DSG3, Cadherin domain-containing protein in Sus scrofa

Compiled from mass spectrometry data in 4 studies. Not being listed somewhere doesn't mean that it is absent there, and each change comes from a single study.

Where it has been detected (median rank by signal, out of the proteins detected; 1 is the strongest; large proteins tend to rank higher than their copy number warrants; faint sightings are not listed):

anterior pituitary cells	no. 470 of 6400 (1 study)
vocal fold	no. 1100 of 1600 (1 study)
pancreatic ductal organoids	no. 4200 of 8300 (1 study)

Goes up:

meningitis caused by Streptococcus suis vs healthy — saliva of weaned male Large White piglets — 1.7-fold (n=10)